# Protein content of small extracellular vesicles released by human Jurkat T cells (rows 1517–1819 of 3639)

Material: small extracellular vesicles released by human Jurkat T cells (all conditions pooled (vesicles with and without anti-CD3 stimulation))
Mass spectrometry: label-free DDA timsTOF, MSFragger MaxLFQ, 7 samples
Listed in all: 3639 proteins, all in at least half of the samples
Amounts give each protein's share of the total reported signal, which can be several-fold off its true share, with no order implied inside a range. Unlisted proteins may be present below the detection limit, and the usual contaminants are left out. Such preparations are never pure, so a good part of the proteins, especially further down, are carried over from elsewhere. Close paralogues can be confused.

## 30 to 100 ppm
gene	accession	protein
AACS	Q86V21	Acetoacetyl-CoA synthetase
AARSD1	Q9BTE6	Alanyl-tRNA editing protein Aarsd1
ABCF1	Q8NE71	ATP-binding cassette sub-family F member 1
ABHD14B	Q96IU4	Putative protein-lysine deacylase ABHD14B
ACAP2	Q15057	Arf-GAP with coiled-coil, ANK repeat and PH domain-containing protein 2
ACVR1	Q04771	Activin receptor type-1
ADAR	P55265	Double-stranded RNA-specific adenosine deaminase
ADGRE5	P48960	Adhesion G protein-coupled receptor E5
AGL	P35573	Glycogen debranching enzyme
ALYREF	Q86V81	THO complex subunit 4
ANAPC7	Q9UJX3	Anaphase-promoting complex subunit 7
ANKS1A	Q92625	Ankyrin repeat and SAM domain-containing protein 1A
ANP32B	Q92688	Acidic leucine-rich nuclear phosphoprotein 32 family member B
ANXA5	P08758	Annexin A5
AP1M1	Q9BXS5	AP-1 complex subunit mu-1
APIP	Q96GX9	Methylthioribulose-1-phosphate dehydratase
APPL1	Q9UKG1	DCC-interacting protein 13-alpha
ARHGAP17	Q68EM7	Rho GTPase-activating protein 17
ARHGAP4	P98171	Rho GTPase-activating protein 4
ARHGAP45	Q92619	Rho GTPase-activating protein 45
ARHGEF2	Q92974	Rho guanine nucleotide exchange factor 2
ARHGEF6	Q15052	Rho guanine nucleotide exchange factor 6
ARMT1	Q9H993	Damage-control phosphatase ARMT1
ARPC5L	Q9BPX5	Actin-related protein 2/3 complex subunit 5-like protein
ATP2C1	P98194	Calcium-transporting ATPase type 2C member 1
ATP7A	Q04656	Copper-transporting ATPase 1
ATP8B2	P98198	Phospholipid-transporting ATPase ID
ATRX	P46100	Transcriptional regulator ATRX
BABAM2	Q9NXR7	BRISC and BRCA1-A complex member 2
BAG2	O95816	BAG family molecular chaperone regulator 2
BAG6	P46379	Large proline-rich protein BAG6
BPNT2	Q9NX62	Golgi-resident adenosine 3',5'-bisphosphate 3'-phosphatase
BUD31	P41223	Protein BUD31 homolog
C16orf54	Q6UWD8	Transmembrane protein C16orf54
CALR	P27797	Calreticulin
CAMK2G	Q13555	Calcium/calmodulin-dependent protein kinase type II subunit gamma
CAPN7	Q9Y6W3	Calpain-7
CASKIN2	Q8WXE0	Caskin-2
CBFB	Q13951	Core-binding factor subunit beta
CBX5	P45973	Chromobox protein homolog 5
CC2D1B	Q5T0F9	Coiled-coil and C2 domain-containing protein 1B
CCM2	Q9BSQ5	Cerebral cavernous malformations 2 protein
CCNY	Q8ND76	Cyclin-Y
CD1D	P15813	Antigen-presenting glycoprotein CD1d
CD58	P19256	Lymphocyte function-associated antigen 3
CDC16	Q13042	Cell division cycle protein 16 homolog
CDK11B	P21127	Cyclin-dependent kinase 11B
CDK7	P50613	Cyclin-dependent kinase 7
CEP131	Q9UPN4	Centrosomal protein of 131 kDa
CHD4	Q14839	Chromodomain-helicase-DNA-binding protein 4
CHMP4A	Q9BY43	Charged multivesicular body protein 4a
CHORDC1	Q9UHD1	Cysteine and histidine-rich domain-containing protein 1
CMAS	Q8NFW8	N-acylneuraminate cytidylyltransferase
CMPK1	P30085	UMP-CMP kinase
CNOT10	Q9H9A5	CCR4-NOT transcription complex subunit 10
CNOT6L	Q96LI5	CCR4-NOT transcription complex subunit 6-like
CNOT9	Q92600	CCR4-NOT transcription complex subunit 9
COMMD3	Q9UBI1	COMM domain-containing protein 3
COPE	O14579	Coatomer subunit epsilon
CORO7	P57737	Coronin-7
CPSF2	Q9P2I0	Cleavage and polyadenylation specificity factor subunit 2
CPSF3	Q9UKF6	Cleavage and polyadenylation specificity factor subunit 3
CPSF6	Q16630	Cleavage and polyadenylation specificity factor subunit 6
CPXM1	Q96SM3	Probable carboxypeptidase X1
CSNK2A2	P19784	Casein kinase II subunit alpha'
CXADR	P78310	Coxsackievirus and adenovirus receptor
DBR1	Q9UK59	Lariat debranching enzyme
DCAF1	Q9Y4B6	DDB1- and CUL4-associated factor 1
DCTD	P32321	Deoxycytidylate deaminase
DCTN3	O75935	Dynactin subunit 3
DCXR	Q7Z4W1	L-xylulose reductase
DDB2	Q92466	DNA damage-binding protein 2
DHX29	Q7Z478	ATP-dependent RNA helicase DHX29
DNAJC13	O75165	DnaJ homolog subfamily C member 13
DPP9	Q86TI2	Dipeptidyl peptidase 9
DRAP1	Q14919	Dr1-associated corepressor
DTL	Q9NZJ0	Denticleless protein homolog
DUS3L	Q96G46	tRNA-dihydrouridine(47) synthase [NAD(P)(+)]-like
ECHDC1	Q9NTX5	Ethylmalonyl-CoA decarboxylase
EEA1	Q15075	Early endosome antigen 1
EFL1	Q7Z2Z2	Elongation factor-like GTPase 1
EIF2B2	P49770	Translation initiation factor eIF2B subunit beta
EIF3G	O75821	Eukaryotic translation initiation factor 3 subunit G
EIF3J	O75822	Eukaryotic translation initiation factor 3 subunit J
EIF4G2	P78344	Eukaryotic translation initiation factor 4 gamma 2
ELAVL1	Q15717	ELAV-like protein 1
EPB41L5	Q9HCM4	Band 4.1-like protein 5
ESYT2	A0FGR8	Extended synaptotagmin-2
EWSR1	Q01844	RNA-binding protein EWS
EXOC7	Q9UPT5	Exocyst complex component 7
EXOSC3	Q9NQT5	Exosome complex component RRP40
F11R	Q9Y624	Junctional adhesion molecule A
FAHD2A	Q96GK7	Oxaloacetate tautomerase FAHD2A, mitochondrial
FAM91A1	Q658Y4	Protein FAM91A1
FHL1	Q13642	Four and a half LIM domains protein 1
FIBP	O43427	Acidic fibroblast growth factor intracellular-binding protein
FLVCR1	Q9Y5Y0	Choline/ethanolamine transporter FLVCR1
FNTA	P49354	Protein farnesyltransferase/geranylgeranyltransferase type-1 subunit alpha
FPGT	O14772	Fucose-1-phosphate guanylyltransferase
G3BP2	Q9UN86	Ras GTPase-activating protein-binding protein 2
GAS7	O60861	Growth arrest-specific protein 7
GATAD2A	Q86YP4	Transcriptional repressor p66-alpha
GET4	Q7L5D6	Golgi to ER traffic protein 4 homolog
GIMAP5	Q96F15	GTPase IMAP family member 5
GIT2	Q14161	ARF GTPase-activating protein GIT2
GLO1	Q04760	Lactoylglutathione lyase
GNA15	P30679	Guanine nucleotide-binding protein subunit alpha-15
GOLPH3	Q9H4A6	Golgi phosphoprotein 3
GPA33	Q99795	Cell surface A33 antigen
GPR107	Q5VW38	Protein GPR107
HAGH	Q16775	Hydroxyacylglutathione hydrolase, mitochondrial
HDAC3	O15379	Histone deacetylase 3
HDLBP	Q00341	Vigilin
HECTD3	Q5T447	E3 ubiquitin-protein ligase HECTD3
HIF1AN	Q9NWT6	Hypoxia-inducible factor 1-alpha inhibitor
HMGB2	P26583	High mobility group protein B2
HNRNPA0	Q13151	Heterogeneous nuclear ribonucleoprotein A0
HSP90B1	P14625	Endoplasmin
HSPA14	Q0VDF9	Heat shock 70 kDa protein 14
HSPA9	P38646	Stress-70 protein, mitochondrial
HTATSF1	O43719	17S U2 SnRNP complex component HTATSF1
IFT25	Q9Y547	Intraflagellar transport protein 25 homolog
IGF2BP1	Q9NZI8	Insulin-like growth factor 2 mRNA-binding protein 1
IGFALS	P35858	Insulin-like growth factor-binding protein complex acid labile subunit
IK	Q13123	Protein Red
IL2RG	P31785	Cytokine receptor common subunit gamma
IPO11	Q9UI26	Importin-11
ITCH	Q96J02	E3 ubiquitin-protein ligase Itchy homolog
ITGA1	P56199	Integrin alpha-1
ITGA6	P23229	Integrin alpha-6
JAK1	P23458	Tyrosine-protein kinase JAK1
KBTBD11	O94819	Kelch repeat and BTB domain-containing protein 11
KIF11	P52732	Kinesin-like protein KIF11
KIF21B	O75037	Kinesin-like protein KIF21B
KIF23	Q02241	Kinesin-like protein KIF23
KNTC1	P50748	Kinetochore-associated protein 1
KPNA3	O00505	Importin subunit alpha-4
LANCL2	Q9NS86	LanC-like protein 2
LARP1	Q6PKG0	La-related protein 1
LMAN2	Q12907	Vesicular integral-membrane protein VIP36
LSM12	Q3MHD2	Protein LSM12
LTA4H	P09960	Leukotriene A-4 hydrolase
LYPLA2	O95372	Acyl-protein thioesterase 2
LYPLAL1	Q5VWZ2	Lysophospholipase-like protein 1
MAPKAPK2	P49137	MAP kinase-activated protein kinase 2
MAPRE2	Q15555	Microtubule-associated protein RP/EB family member 2
MAT2B	Q9NZL9	Methionine adenosyltransferase 2 subunit beta
MDH2	P40926	Malate dehydrogenase, mitochondrial
ME2	P23368	NAD-dependent malic enzyme, mitochondrial
MED20	Q9H944	Mediator of RNA polymerase II transcription subunit 20
MEMO1	Q9Y316	Protein MEMO1
MGMT	P16455	Methylated-DNA--protein-cysteine methyltransferase
MMS19	Q96T76	MMS19 nucleotide excision repair protein homolog
MOB4	Q9Y3A3	MOB-like protein phocein
MTHFR	P42898	Methylenetetrahydrofolate reductase (NADPH)
MTMR1	Q13613	Phosphatidylinositol-3-phosphate phosphatase MTMR1
MTOR	P42345	Serine/threonine-protein kinase mTOR
MTPN	P58546	Myotrophin
MYCBP2	O75592	E3 ubiquitin-protein ligase MYCBP2
NAPG	Q99747	Gamma-soluble NSF attachment protein
NARS2	Q96I59	Asparaginyl-tRNA synthetase
NCSTN	Q92542	Nicastrin
NDRG3	Q9UGV2	Protein NDRG3
NEDD1	Q8NHV4	Protein NEDD1
NELFB	Q8WX92	Negative elongation factor B
NHLRC2	Q8NBF2	NHL repeat-containing protein 2
NHP2	Q9NX24	H/ACA ribonucleoprotein complex subunit 2
NOB1	Q9ULX3	RNA-binding protein NOB1
NOL11	Q9H8H0	Nucleolar protein 11
NPLOC4	Q8TAT6	Nuclear protein localization protein 4 homolog
NPTN	Q9Y639	Neuroplastin
NQO2	P16083	Ribosyldihydronicotinamide dehydrogenase [quinone]
NRBP1	Q9UHY1	Nuclear receptor-binding protein
NRDC	O43847	Nardilysin
NSF	P46459	Vesicle-fusing ATPase
NSFL1C	Q9UNZ2	NSFL1 cofactor p47
NUDT21	O43809	Cleavage and polyadenylation specificity factor subunit 5
NUP107	P57740	Nuclear pore complex protein Nup107
NUP85	Q9BW27	Nuclear pore complex protein Nup85
OGFOD1	Q8N543	Prolyl 3-hydroxylase OGFOD1
OXCT1	P55809	Succinyl-CoA:3-ketoacid coenzyme A transferase 1, mitochondrial
P2RY8	Q86VZ1	S-geranylgeranyl-glutathione receptor P2RY8
PAAF1	Q9BRP4	Proteasomal ATPase-associated factor 1
PABPN1	Q86U42	Polyadenylate-binding protein 2
PACC1	Q9H813	Proton-activated chloride channel
PACSIN3	Q9UKS6	Protein kinase C and casein kinase substrate in neurons protein 3
PARN	O95453	Poly(A)-specific ribonuclease PARN
PARP14	Q460N5	Protein mono-ADP-ribosyltransferase PARP14
PARVG	Q9HBI0	Gamma-parvin
PCNX3	Q9H6A9	Pecanex-like protein 3
PDCD6	O75340	Programmed cell death protein 6
PDE12	Q6L8Q7	2',5'-phosphodiesterase 12
PES1	O00541	Pescadillo homolog
PGGT1B	P53609	Geranylgeranyl transferase type-1 subunit beta
PGM2L1	Q6PCE3	Glucose 1,6-bisphosphate synthase
PIK3CA	P42336	Phosphatidylinositol 4,5-bisphosphate 3-kinase catalytic subunit alpha isoform
PIK3R1	P27986	Phosphatidylinositol 3-kinase regulatory subunit alpha
PIK3R4	Q99570	Phosphoinositide 3-kinase regulatory subunit 4
PIN1	Q13526	Peptidyl-prolyl cis-trans isomerase NIMA-interacting 1
PITPNB	P48739	Phosphatidylinositol transfer protein beta isoform
PKP1	Q13835	Plakophilin-1
PKP4	Q99569	Plakophilin-4
PLS1	Q14651	Plastin-1
POLD2	P49005	DNA polymerase delta subunit 2
POLR1B	Q9H9Y6	DNA-directed RNA polymerase I subunit RPA2
PPIH	O43447	Peptidyl-prolyl cis-trans isomerase H
PPP2R2D	Q66LE6	Serine/threonine-protein phosphatase 2A 55 kDa regulatory subunit B delta isoform
PPP2R5E	Q16537	Serine/threonine-protein phosphatase 2A 56 kDa regulatory subunit epsilon isoform
PPWD1	Q96BP3	Peptidylprolyl isomerase domain and WD repeat-containing protein 1
PRIM1	P49642	DNA primase small subunit
PRKACB	P22694	cAMP-dependent protein kinase catalytic subunit beta
PRKCD	Q05655	Protein kinase C delta type
PSAT1	Q9Y617	Phosphoserine aminotransferase
PSME2	Q9UL46	Proteasome activator complex subunit 2
PTBP1	P26599	Polypyrimidine tract-binding protein 1
PWP1	Q13610	Periodic tryptophan protein 1 homolog
RAB3GAP2	Q9H2M9	Rab3 GTPase-activating protein non-catalytic subunit
RAB5B	P61020	Ras-related protein Rab-5B
RABL6	Q3YEC7	Rab-like protein 6
RCOR1	Q9UKL0	REST corepressor 1
RIC8A	Q9NPQ8	Chaperone Ric-8A
RIOX2	Q8IUF8	Ribosomal oxygenase 2
RNPS1	Q15287	RNA-binding protein with serine-rich domain 1
RPA3	P35244	Replication protein A 14 kDa subunit
RPLP2	P05387	Large ribosomal subunit protein P2
RPS6KA1	Q15418	Ribosomal protein S6 kinase alpha-1
RRAGC	Q9HB90	Ras-related GTP-binding protein C
RUNX1	Q01196	Runt-related transcription factor 1
S100A9	P06702	Protein S100-A9
SASH3	O75995	SAM and SH3 domain-containing protein 3
SCAMP4	Q969E2	Secretory carrier-associated membrane protein 4
SEC22B	O75396	Vesicle-trafficking protein SEC22b
SEC23A	Q15436	Protein transport protein Sec23A
SEC24C	P53992	Protein transport protein Sec24C
SEPTIN5	Q99719	Septin-5
SFT2D2	O95562	Vesicle transport protein SFT2B
SGTA	O43765	Small glutamine-rich tetratricopeptide repeat-containing protein alpha
SLC12A7	Q9Y666	Solute carrier family 12 member 7
SLC16A13	Q7RTY0	Monocarboxylate transporter 13
SLC26A6	Q9BXS9	Solute carrier family 26 member 6
SLC35F2	Q8IXU6	Solute carrier family 35 member F2
SLC39A14	Q15043	Metal cation symporter ZIP14
SLC6A6	P31641	Sodium- and chloride-dependent taurine transporter
SMAD2	Q15796	Mothers against decapentaplegic homolog 2
SMARCD1	Q96GM5	SWI/SNF-related matrix-associated actin-dependent regulator of chromatin subfamily D member 1
SMCHD1	A6NHR9	Structural maintenance of chromosomes flexible hinge domain-containing protein 1
SMG8	Q8ND04	Nonsense-mediated mRNA decay factor SMG8
SNF8	Q96H20	Vacuolar-sorting protein SNF8
SNX17	Q15036	Sorting nexin-17
SNX2	O60749	Sorting nexin-2
SNX5	Q9Y5X3	Sorting nexin-5
SRP9	P49458	Signal recognition particle 9 kDa protein
SRRM1	Q8IYB3	Serine/arginine repetitive matrix protein 1
SRSF4	Q08170	Serine/arginine-rich splicing factor 4
SRSF9	Q13242	Serine/arginine-rich splicing factor 9
SSBP2	P81877	Single-stranded DNA-binding protein 2
STK10	O94804	Serine/threonine-protein kinase 10
STK24	Q9Y6E0	Serine/threonine-protein kinase 24
STK38L	Q9Y2H1	Serine/threonine-protein kinase 38-like
STOM	P27105	Stomatin
STRBP	Q96SI9	Spermatid perinuclear RNA-binding protein
STXBP2	Q15833	Syntaxin-binding protein 2
SYMPK	Q92797	Symplekin
TARDBP	Q13148	TAR DNA-binding protein 43
TBCA	O75347	Tubulin-specific chaperone A
TBCE	Q15813	Tubulin-specific chaperone E
TDP2	O95551	Tyrosyl-DNA phosphodiesterase 2
TENM1	Q9UKZ4	Teneurin-1
THBS4	P35443	Thrombospondin-4
THEMIS	Q8N1K5	Protein THEMIS
TM9SF3	Q9HD45	Transmembrane 9 superfamily member 3
TM9SF4	Q92544	Transmembrane 9 superfamily member 4
TNFAIP8	O95379	Tumor necrosis factor alpha-induced protein 8
TNPO3	Q9Y5L0	Transportin-3
TOLLIP	Q9H0E2	Toll-interacting protein
TOP3B	O95985	DNA topoisomerase 3-beta-1
TPM4	P67936	Tropomyosin alpha-4 chain
TPT1	P13693	Translationally-controlled tumor protein
TRAPPC6B	Q86SZ2	Trafficking protein particle complex subunit 6B
TRIM25	Q14258	E3 ubiquitin/ISG15 ligase TRIM25
TRMT61A	Q96FX7	tRNA (adenine(58)-N(1))-methyltransferase catalytic subunit TRMT61A
TTC33	Q6PID6	Tetratricopeptide repeat protein 33
TUBGCP4	Q9UGJ1	Gamma-tubulin complex component 4
UBB	P0CG47	Polyubiquitin-B
UBE3A	Q05086	Ubiquitin-protein ligase E3A
UBE4A	Q14139	Ubiquitin conjugation factor E4 A
UBR1	Q8IWV7	E3 ubiquitin-protein ligase UBR1
UCHL5	Q9Y5K5	Ubiquitin carboxyl-terminal hydrolase isozyme L5
UCK2	Q9BZX2	Uridine-cytidine kinase 2
UTRN	P46939	Utrophin
VAMP2	P63027	Vesicle-associated membrane protein 2
VANGL1	Q8TAA9	Vang-like protein 1
VAV3	Q9UKW4	Guanine nucleotide exchange factor VAV3
VPS13A	Q96RL7	Intermembrane lipid transfer protein VPS13A
VPS18	Q9P253	Vacuolar protein sorting-associated protein 18 homolog
WASF1	Q92558	Actin-binding protein WASF1
WDR70	Q9NW82	WD repeat-containing protein 70
XYLB	O75191	Xylulose kinase
ZCCHC8	Q6NZY4	Zinc finger CCHC domain-containing protein 8
ZDHHC5	Q9C0B5	Palmitoyltransferase ZDHHC5
ZNF598	Q86UK7	E3 ubiquitin-protein ligase ZNF598
ZPR1	O75312	Zinc finger protein ZPR1
ZZEF1	O43149	Zinc finger ZZ-type and EF-hand domain-containing protein 1